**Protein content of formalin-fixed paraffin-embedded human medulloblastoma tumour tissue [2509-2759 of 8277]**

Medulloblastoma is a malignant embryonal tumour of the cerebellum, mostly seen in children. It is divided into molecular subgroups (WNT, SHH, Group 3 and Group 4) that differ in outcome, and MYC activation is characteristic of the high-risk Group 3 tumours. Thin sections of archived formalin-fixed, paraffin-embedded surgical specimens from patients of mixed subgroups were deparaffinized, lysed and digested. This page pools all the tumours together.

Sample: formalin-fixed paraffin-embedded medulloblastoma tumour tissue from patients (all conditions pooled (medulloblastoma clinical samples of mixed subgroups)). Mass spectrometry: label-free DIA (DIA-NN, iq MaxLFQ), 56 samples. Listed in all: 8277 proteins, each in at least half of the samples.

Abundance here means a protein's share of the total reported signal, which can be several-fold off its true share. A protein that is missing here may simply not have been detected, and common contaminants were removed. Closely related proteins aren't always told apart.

2509. TCAF1, TRPM8 channel-associated factor 1 [Q9Y4C2]: 59 ppm
2510. CLP1, Polyribonucleotide 5'-hydroxyl-kinase Clp1 [Q92989]: 59 ppm
2511. ILVBL, 2-hydroxyacyl-CoA lyase 2 [A1L0T0]: 59 ppm
2512. GATAD2A, Transcriptional repressor p66-alpha [Q86YP4]: 59 ppm
2513. RNMT, mRNA cap guanine-N(7) methyltransferase [O43148]: 59 ppm, detected in 55 of 56
2514. PDCD11, Protein RRP5 homolog [Q14690]: 59 ppm
2515. RAB8B, Ras-related protein Rab-8B [Q92930]: 59 ppm
2516. PBXIP1, Pre-B-cell leukemia transcription factor-interacting protein 1 [Q96AQ6]: 59 ppm
2517. BOP1, Ribosome biogenesis protein BOP1 [Q14137]: 59 ppm
2518. HINT2, Adenosine 5'-monophosphoramidase HINT2 [Q9BX68]: 59 ppm
2519. SCP2, Sterol carrier protein 2 [P22307]: 59 ppm
2520. SH3GL1, Endophilin-A2 [Q99961]: 59 ppm
2521. SCFD1, Sec1 family domain-containing protein 1 [Q8WVM8]: 59 ppm
2522. FYN, Tyrosine-protein kinase Fyn [P06241]: 59 ppm
2523. MSI2, RNA-binding protein Musashi homolog 2 [Q96DH6]: 59 ppm
2524. SLAIN2, SLAIN motif-containing protein 2 [Q9P270]: 59 ppm
2525. PDLIM4, PDZ and LIM domain protein 4 [P50479]: 59 ppm
2526. PHF14, PHD finger protein 14 [O94880]: 59 ppm
2527. PRKAR1A, cAMP-dependent protein kinase type I-alpha regulatory subunit [P10644]: 59 ppm
2528. INTS1, Integrator complex subunit 1 [Q8N201]: 59 ppm
2529. NOL9, Polynucleotide 5'-hydroxyl-kinase NOL9 [Q5SY16]: 59 ppm, detected in 54 of 56
2530. CFDP1, Craniofacial development protein 1 [Q9UEE9]: 59 ppm
2531. CBX1, Chromobox protein homolog 1 [P83916]: 58 ppm, detected in 55 of 56
2532. DNAJC13, DnaJ homolog subfamily C member 13 [O75165]: 58 ppm
2533. SORBS2, Sorbin and SH3 domain-containing protein 2 [O94875]: 58 ppm
2534. LDB1, LIM domain-binding protein 1 [Q86U70]: 58 ppm
2535. DNAJC10, DnaJ homolog subfamily C member 10 [Q8IXB1]: 58 ppm
2536. UBQLN2, Ubiquilin-2 [Q9UHD9]: 58 ppm, detected in 40 of 56
2537. SNX1, Sorting nexin-1 [Q13596]: 58 ppm
2538. ASH2L, Set1/Ash2 histone methyltransferase complex subunit ASH2 [Q9UBL3]: 58 ppm
2539. BCL7A, B-cell CLL/lymphoma 7 protein family member A [Q4VC05]: 58 ppm, detected in 55 of 56
2540. SCRN2, Secernin-2 [Q96FV2]: 58 ppm, detected in 55 of 56
2541. RABL3, Rab-like protein 3 [Q5HYI8]: 58 ppm
2542. TTC9C, Tetratricopeptide repeat protein 9C [Q8N5M4]: 58 ppm
2543. NDUFB9, NADH dehydrogenase [ubiquinone] 1 beta subcomplex subunit 9 [Q9Y6M9]: 58 ppm
2544. MTCH1, Mitochondrial carrier homolog 1 [Q9NZJ7]: 58 ppm
2545. TM9SF4, Transmembrane 9 superfamily member 4 [Q92544]: 58 ppm
2546. NUBP2, Cytosolic Fe-S cluster assembly factor NUBP2 [Q9Y5Y2]: 58 ppm
2547. NDUFA8, NADH dehydrogenase [ubiquinone] 1 alpha subcomplex subunit 8 [P51970]: 58 ppm
2548. CLCN6, H(+)/Cl(-) exchange transporter 6 [P51797]: 58 ppm
2549. ORM2, Alpha-1-acid glycoprotein 2 [P19652]: 58 ppm, detected in 54 of 56
2550. RCOR2, REST corepressor 2 [Q8IZ40]: 58 ppm
2551. ARFGAP1, ADP-ribosylation factor GTPase-activating protein 1 [Q8N6T3]: 58 ppm
2552. GLB1, Beta-galactosidase [P16278]: 58 ppm
2553. UBQLN1, Ubiquilin-1 [Q9UMX0]: 58 ppm
2554. RTL8C, Retrotransposon Gag-like protein 8C [A6ZKI3]: 58 ppm, detected in 55 of 56
2555. TPPP3, Tubulin polymerization-promoting protein family member 3 [Q9BW30]: 58 ppm
2556. PDE1C, Dual specificity calcium/calmodulin-dependent 3',5'-cyclic nucleotide phosphodiesterase 1C [Q14123]: 58 ppm, detected in 50 of 56
2557. WDR12, Ribosome biogenesis protein WDR12 [Q9GZL7]: 58 ppm
2558. LAMTOR3, Ragulator complex protein LAMTOR3 [Q9UHA4]: 58 ppm, detected in 40 of 56
2559. MRPS22, Small ribosomal subunit protein mS22 [P82650]: 58 ppm
2560. INPP4A, Inositol polyphosphate-4-phosphatase type I A [Q96PE3]: 58 ppm, detected in 55 of 56
2561. EFNB3, Ephrin-B3 [Q15768]: 58 ppm, detected in 55 of 56
2562. QKI, KH domain-containing RNA-binding protein QKI [Q96PU8]: 58 ppm
2563. KGD4, Alpha-ketoglutarate dehydrogenase component 4 [P82909]: 58 ppm
2564. USP15, Ubiquitin carboxyl-terminal hydrolase 15 [Q9Y4E8]: 58 ppm
2565. GMDS, GDP-mannose 4,6 dehydratase [O60547]: 57 ppm
2566. HECTD3, E3 ubiquitin-protein ligase HECTD3 [Q5T447]: 57 ppm
2567. EXOG, Nuclease EXOG, mitochondrial [Q9Y2C4]: 57 ppm
2568. LSM12, Protein LSM12 [Q3MHD2]: 57 ppm
2569. MMP14, Matrix metalloproteinase-14 [P50281]: 57 ppm, detected in 55 of 56
2570. RELA, Transcription factor p65 [Q04206]: 57 ppm
2571. KLC2, Kinesin light chain 2 [Q9H0B6]: 57 ppm
2572. MON2, Protein MON2 homolog [Q7Z3U7]: 57 ppm
2573. CHID1, Chitinase domain-containing protein 1 [Q9BWS9]: 57 ppm
2574. SNTB2, Beta-2-syntrophin [Q13425]: 57 ppm
2575. GABPA, GA-binding protein alpha chain [Q06546]: 57 ppm
2576. IGHV5-51, Immunoglobulin heavy variable 5-51 [A0A0C4DH38]: 57 ppm, detected in 40 of 56
2577. CWC15, Spliceosome-associated protein CWC15 homolog [Q9P013]: 57 ppm, detected in 55 of 56
2578. SUZ12, Polycomb protein SUZ12 [Q15022]: 57 ppm
2579. DUSP23, Dual specificity protein phosphatase 23 [Q9BVJ7]: 57 ppm
2580. DYNLRB1, Dynein light chain roadblock-type 1 [Q9NP97]: 57 ppm, detected in 49 of 56
2581. CLGN, Calmegin [O14967]: 57 ppm, detected in 53 of 56
2582. SERPINF2, Alpha-2-antiplasmin [P08697]: 57 ppm, detected in 55 of 56
2583. PI4KA, Phosphatidylinositol 4-kinase alpha [P42356]: 57 ppm
2584. NDUFAF4, NADH dehydrogenase [ubiquinone] 1 alpha subcomplex assembly factor 4 [Q9P032]: 57 ppm
2585. PYCR3, Pyrroline-5-carboxylate reductase 3 [Q53H96]: 57 ppm
2586. CPD, Carboxypeptidase D [O75976]: 57 ppm
2587. PPM1F, Protein phosphatase 1F [P49593]: 57 ppm
2588. DCP1A, mRNA-decapping enzyme 1A [Q9NPI6]: 57 ppm
2589. PRKCA, Protein kinase C alpha type [P17252]: 57 ppm
2590. FARP1, FERM, ARHGEF and pleckstrin domain-containing protein 1 [Q9Y4F1]: 57 ppm
2591. TSC2, Tuberin [P49815]: 56 ppm
2592. THNSL1, Threonine synthase-like 1 [Q8IYQ7]: 56 ppm
2593. PLBD2, Putative phospholipase B-like 2 [Q8NHP8]: 56 ppm
2594. MEN1, Menin [O00255]: 56 ppm
2595. FECH, Ferrochelatase, mitochondrial [P22830]: 56 ppm
2596. TTI2, TELO2-interacting protein 2 [Q6NXR4]: 56 ppm, detected in 53 of 56
2597. DRG2, Developmentally-regulated GTP-binding protein 2 [P55039]: 56 ppm
2598. IBA57, Iron-sulfur cluster assembly factor IBA57, mitochondrial [Q5T440]: 56 ppm
2599. PRPF39, Pre-mRNA-processing factor 39 [Q86UA1]: 56 ppm
2600. WASH3P/WASH2P, Putative WAS protein family homolog 3 [C4AMC7]: 56 ppm, detected in 49 of 56
2601. RNGTT, mRNA-capping enzyme [O60942]: 56 ppm, detected in 55 of 56
2602. VPS13C, Intermembrane lipid transfer protein VPS13C [Q709C8]: 56 ppm
2603. SENP3, Sentrin-specific protease 3 [Q9H4L4]: 56 ppm
2604. PCYT1A, Choline-phosphate cytidylyltransferase A [P49585]: 56 ppm
2605. FAM120B, Constitutive coactivator of peroxisome proliferator-activated receptor gamma [Q96EK7]: 56 ppm
2606. NENF, Neudesin [Q9UMX5]: 56 ppm
2607. APCS, Serum amyloid P-component [P02743]: 56 ppm, detected in 55 of 56
2608. PLOD3, Multifunctional procollagen lysine hydroxylase and glycosyltransferase LH3 [O60568]: 56 ppm
2609. UBL4A, Ubiquitin-like protein 4A [P11441]: 56 ppm
2610. GNL3, Guanine nucleotide-binding protein-like 3 [Q9BVP2]: 56 ppm
2611. UHRF1, E3 ubiquitin-protein ligase UHRF1 [Q96T88]: 56 ppm
2612. LCLAT1, Lysocardiolipin acyltransferase 1 [Q6UWP7]: 56 ppm
2613. EXOSC4, Exosome complex component RRP41 [Q9NPD3]: 56 ppm
2614. ATRX, Transcriptional regulator ATRX [P46100]: 56 ppm
2615. MAD1L1, Mitotic spindle assembly checkpoint protein MAD1 [Q9Y6D9]: 56 ppm
2616. ZFP91, E3 ubiquitin-protein ligase ZFP91 [Q96JP5]: 56 ppm
2617. NBAS, NBAS subunit of NRZ tethering complex [A2RRP1]: 56 ppm
2618. C9, Complement component C9 [P02748]: 56 ppm
2619. RHOB, Rho-related GTP-binding protein RhoB [P62745]: 56 ppm
2620. PGK2, Phosphoglycerate kinase 2 [P07205]: 56 ppm
2621. CPT1A, Carnitine O-palmitoyltransferase 1, liver isoform [P50416]: 56 ppm
2622. BRD3, Bromodomain-containing protein 3 [Q15059]: 56 ppm
2623. PROS1, Vitamin K-dependent protein S [P07225]: 56 ppm
2624. SRBD1, S1 RNA-binding domain-containing protein 1 [Q8N5C6]: 56 ppm
2625. DAB2IP, Disabled homolog 2-interacting protein [Q5VWQ8]: 56 ppm
2626. DRG1, Developmentally-regulated GTP-binding protein 1 [Q9Y295]: 56 ppm
2627. CLPTM1L, Lipid scramblase CLPTM1L [Q96KA5]: 56 ppm, detected in 49 of 56
2628. DPP6, A-type potassium channel modulatory protein DPP6 [P42658]: 56 ppm, detected in 52 of 56
2629. SMARCC1, SWI/SNF complex subunit SMARCC1 [Q92922]: 56 ppm
2630. ALKBH5, RNA demethylase ALKBH5 [Q6P6C2]: 56 ppm
2631. RNF220, E3 ubiquitin-protein ligase RNF220 [Q5VTB9]: 56 ppm
2632. ACTR10, Actin-related protein 10 [Q9NZ32]: 56 ppm
2633. TMEM230, Transmembrane protein 230 [Q96A57]: 56 ppm, detected in 55 of 56
2634. MIA3, Transport and Golgi organization protein 1 homolog [Q5JRA6]: 55 ppm
2635. HS1BP3, HCLS1-binding protein 3 [Q53T59]: 55 ppm
2636. INF2, Inverted formin-2 [Q27J81]: 55 ppm
2637. RAB23, Ras-related protein Rab-23 [Q9ULC3]: 55 ppm
2638. MYOF, Myoferlin [Q9NZM1]: 55 ppm
2639. PDK1, [Pyruvate dehydrogenase (acetyl-transferring)] kinase isozyme 1, mitochondrial [Q15118]: 55 ppm
2640. WDR47, WD repeat-containing protein 47 [O94967]: 55 ppm
2641. MMP9, Matrix metalloproteinase-9 [P14780]: 55 ppm, detected in 53 of 56
2642. AAAS, Aladin [Q9NRG9]: 55 ppm
2643. CEP41, Centrosomal protein of 41 kDa [Q9BYV8]: 55 ppm
2644. SYNE1, Nesprin-1 [Q8NF91]: 55 ppm
2645. PKHD1L1, Fibrocystin-L [Q86WI1]: 55 ppm, detected in 44 of 56
2646. ABCD3, ATP-binding cassette sub-family D member 3 [P28288]: 55 ppm
2647. GEMIN5, Gem-associated protein 5 [Q8TEQ6]: 55 ppm
2648. PYCR2, Pyrroline-5-carboxylate reductase 2 [Q96C36]: 55 ppm
2649. ELMO2, Engulfment and cell motility protein 2 [Q96JJ3]: 55 ppm
2650. EEA1, Early endosome antigen 1 [Q15075]: 55 ppm
2651. WIPF1, WAS/WASL-interacting protein family member 1 [O43516]: 55 ppm, detected in 55 of 56
2652. HTATSF1, 17S U2 SnRNP complex component HTATSF1 [O43719]: 55 ppm
2653. STOML2, Stomatin-like protein 2, mitochondrial [Q9UJZ1]: 55 ppm
2654. INTS3, Integrator complex subunit 3 [Q68E01]: 55 ppm
2655. LXN, Latexin [Q9BS40]: 55 ppm
2656. NDUFAF3, NADH dehydrogenase [ubiquinone] 1 alpha subcomplex assembly factor 3 [Q9BU61]: 55 ppm
2657. CXXC1, CXXC-type zinc finger protein 1 [Q9P0U4]: 55 ppm
2658. AP1S2, AP-1 complex subunit sigma-2 [P56377]: 55 ppm, detected in 55 of 56
2659. CISD2, CDGSH iron-sulfur domain-containing protein 2 [Q8N5K1]: 55 ppm
2660. NDRG1, Protein NDRG1 [Q92597]: 55 ppm
2661. SHMT1, Serine hydroxymethyltransferase, cytosolic [P34896]: 55 ppm
2662. PPFIA3, Liprin-alpha-3 [O75145]: 54 ppm
2663. SEPSECS, O-phosphoseryl-tRNA(Sec) selenium transferase [Q9HD40]: 54 ppm
2664. PRPSAP1, Phosphoribosyl pyrophosphate synthase-associated protein 1 [Q14558]: 54 ppm
2665. DAD1, Dolichyl-diphosphooligosaccharide--protein glycosyltransferase subunit DAD1 [P61803]: 54 ppm
2666. APOO, MICOS complex subunit MIC26 [Q9BUR5]: 54 ppm
2667. DNAJB2, DnaJ homolog subfamily B member 2 [P25686]: 54 ppm
2668. RPTOR, Regulatory-associated protein of mTOR [Q8N122]: 54 ppm
2669. PSMD10, 26S proteasome non-ATPase regulatory subunit 10 [O75832]: 54 ppm
2670. GIGYF2, GRB10-interacting GYF protein 2 [Q6Y7W6]: 54 ppm
2671. KSR1, Kinase suppressor of Ras 1 [Q8IVT5]: 54 ppm, detected in 55 of 56
2672. MEPCE, 7SK snRNA methylphosphate capping enzyme [Q7L2J0]: 54 ppm
2673. PHF2, Lysine-specific demethylase PHF2 [O75151]: 54 ppm
2674. RNASEH2C, Ribonuclease H2 subunit C [Q8TDP1]: 54 ppm, detected in 54 of 56
2675. MBP, Myelin basic protein [P02686]: 54 ppm, detected in 51 of 56
2676. GCLM, Glutamate--cysteine ligase regulatory subunit [P48507]: 54 ppm
2677. EXOSC5, Exosome complex component RRP46 [Q9NQT4]: 54 ppm
2678. REPS1, RalBP1-associated Eps domain-containing protein 1 [Q96D71]: 54 ppm, detected in 55 of 56
2679. CENPC, Centromere protein C [Q03188]: 54 ppm
2680. METAP2, Methionine aminopeptidase 2 [P50579]: 54 ppm
2681. ACSL1, Long-chain-fatty-acid--CoA ligase 1 [P33121]: 54 ppm
2682. NUDT16L1, Tudor-interacting repair regulator protein [Q9BRJ7]: 54 ppm
2683. FABP3, Fatty acid-binding protein, heart [P05413]: 54 ppm, detected in 55 of 56
2684. MVB12A, Multivesicular body subunit 12A [Q96EY5]: 54 ppm, detected in 40 of 56
2685. GLCE, D-glucuronyl C5-epimerase [O94923]: 54 ppm, detected in 55 of 56
2686. PPWD1, Peptidylprolyl isomerase domain and WD repeat-containing protein 1 [Q96BP3]: 54 ppm
2687. RPRD2, Regulation of nuclear pre-mRNA domain-containing protein 2 [Q5VT52]: 54 ppm
2688. PTCD3, Small ribosomal subunit protein mS39 [Q96EY7]: 54 ppm
2689. MRPS16, Small ribosomal subunit protein bS16m [Q9Y3D3]: 54 ppm
2690. TNRC18, Trinucleotide repeat-containing gene 18 protein [O15417]: 54 ppm, detected in 50 of 56
2691. METTL13, eEF1A lysine and N-terminal methyltransferase [Q8N6R0]: 54 ppm
2692. LSM14A, Protein LSM14 homolog A [Q8ND56]: 54 ppm
2693. DNASE2, Deoxyribonuclease-2-alpha [O00115]: 54 ppm, detected in 52 of 56
2694. STRN, Striatin [O43815]: 54 ppm
2695. PIH1D1, PIH1 domain-containing protein 1 [Q9NWS0]: 54 ppm
2696. CDIPT, CDP-diacylglycerol--inositol 3-phosphatidyltransferase [O14735]: 54 ppm
2697. TNPO3, Transportin-3 [Q9Y5L0]: 54 ppm
2698. TIMM44, Mitochondrial import inner membrane translocase subunit TIM44 [O43615]: 54 ppm
2699. FAM3C, Protein FAM3C [Q92520]: 54 ppm
2700. YY1, Transcriptional repressor protein YY1 [P25490]: 53 ppm
2701. MRPL4, Large ribosomal subunit protein uL4m [Q9BYD3]: 53 ppm
2702. PRRC1, Protein PRRC1 [Q96M27]: 53 ppm
2703. MAU2, MAU2 chromatid cohesion factor homolog [Q9Y6X3]: 53 ppm
2704. TRMT1, tRNA (guanine(26)-N(2))-dimethyltransferase [Q9NXH9]: 53 ppm
2705. SIGMAR1, Sigma non-opioid intracellular receptor 1 [Q99720]: 53 ppm
2706. PUS7, Pseudouridylate synthase 7 homolog [Q96PZ0]: 53 ppm
2707. TAPT1, Transmembrane anterior posterior transformation protein 1 homolog [Q6NXT6]: 53 ppm, detected in 53 of 56
2708. NAGA, Alpha-N-acetylgalactosaminidase [P17050]: 53 ppm
2709. PLXNA3, Plexin-A3 [P51805]: 53 ppm
2710. PTGDS, Prostaglandin-H2 D-isomerase [P41222]: 53 ppm, detected in 34 of 56
2711. HSD17B12, Very-long-chain 3-oxoacyl-CoA reductase [Q53GQ0]: 53 ppm
2712. PRRC2C, Protein PRRC2C [Q9Y520]: 53 ppm
2713. CASP3, Caspase-3 [P42574]: 53 ppm
2714. NR2C2, Nuclear receptor subfamily 2 group C member 2 [P49116]: 53 ppm
2715. CDK5RAP3, CDK5 regulatory subunit-associated protein 3 [Q96JB5]: 53 ppm
2716. LIG1, DNA ligase 1 [P18858]: 53 ppm
2717. SDSL, Serine dehydratase-like [Q96GA7]: 53 ppm
2718. ZNF316, Zinc finger protein 316 [A6NFI3]: 53 ppm
2719. FMR1, Fragile X messenger ribonucleoprotein 1 [Q06787]: 53 ppm
2720. OSTF1, Osteoclast-stimulating factor 1 [Q92882]: 53 ppm
2721. STX16, Syntaxin-16 [O14662]: 53 ppm
2722. RBBP7, Histone-binding protein RBBP7 [Q16576]: 53 ppm
2723. SVBP, Small vasohibin-binding protein [Q8N300]: 53 ppm, detected in 52 of 56
2724. FIBP, Acidic fibroblast growth factor intracellular-binding protein [O43427]: 53 ppm
2725. QRICH1, Transcriptional regulator QRICH1 [Q2TAL8]: 53 ppm
2726. SRCAP, Helicase SRCAP [Q6ZRS2]: 53 ppm
2727. MTX1, Metaxin-1 [Q13505]: 53 ppm
2728. SSU72, RNA polymerase II subunit A C-terminal domain phosphatase SSU72 [Q9NP77]: 53 ppm
2729. NISCH, Nischarin [Q9Y2I1]: 53 ppm
2730. IST1, IST1 homolog [P53990]: 53 ppm
2731. TRIP12, E3 ubiquitin-protein ligase TRIP12 [Q14669]: 53 ppm
2732. TTC38, Tetratricopeptide repeat protein 38 [Q5R3I4]: 53 ppm
2733. PRTN3, Myeloblastin [P24158]: 53 ppm, detected in 51 of 56
2734. NTRK3, NT-3 growth factor receptor [Q16288]: 52 ppm, detected in 47 of 56
2735. TTC5, Tetratricopeptide repeat protein 5 [Q8N0Z6]: 52 ppm
2736. NEMF, Ribosome quality control complex subunit NEMF [O60524]: 52 ppm
2737. ELMOD2, ELMO domain-containing protein 2 [Q8IZ81]: 52 ppm
2738. KIFAP3, Kinesin-associated protein 3 [Q92845]: 52 ppm
2739. FTSJ3, pre-rRNA 2'-O-ribose RNA methyltransferase FTSJ3 [Q8IY81]: 52 ppm
2740. MCU, Calcium uniporter protein, mitochondrial [Q8NE86]: 52 ppm, detected in 55 of 56
2741. MAN2B1, Lysosomal alpha-mannosidase [O00754]: 52 ppm
2742. ASMTL, Probable bifunctional dTTP/UTP pyrophosphatase/methyltransferase protein [O95671]: 52 ppm
2743. METTL16, RNA N(6)-adenosine-methyltransferase METTL16 [Q86W50]: 52 ppm
2744. SUOX, Sulfite oxidase, mitochondrial [P51687]: 52 ppm, detected in 54 of 56
2745. MRPL22, Large ribosomal subunit protein uL22m [Q9NWU5]: 52 ppm
2746. RPS15, Small ribosomal subunit protein uS19 [P62841]: 52 ppm, detected in 55 of 56
2747. TMEM209, Transmembrane protein 209 [Q96SK2]: 52 ppm, detected in 54 of 56
2748. BABAM2, BRISC and BRCA1-A complex member 2 [Q9NXR7]: 52 ppm, detected in 55 of 56
2749. NAA10, N-alpha-acetyltransferase 10 [P41227]: 52 ppm
2750. NELFB, Negative elongation factor B [Q8WX92]: 52 ppm
2751. IVNS1ABP, Influenza virus NS1A-binding protein [Q9Y6Y0]: 52 ppm, detected in 55 of 56
2752. FKBP8, Peptidyl-prolyl cis-trans isomerase FKBP8 [Q14318]: 52 ppm
2753. PWP1, Periodic tryptophan protein 1 homolog [Q13610]: 52 ppm
2754. RSBN1, Lysine-specific demethylase 9 [Q5VWQ0]: 52 ppm
2755. AKAP17A, A-kinase anchor protein 17A [Q02040]: 52 ppm, detected in 55 of 56
2756. MCRIP1, Mapk-regulated corepressor-interacting protein 1 [C9JLW8]: 52 ppm, detected in 46 of 56
2757. SMARCD3, SWI/SNF-related matrix-associated actin-dependent regulator of chromatin subfamily D member 3 [Q6STE5]: 52 ppm
2758. RRAS, Ras-related protein R-Ras [P10301]: 52 ppm
2759. SIRT2, NAD-dependent protein deacetylase sirtuin-2 [Q8IXJ6]: 52 ppm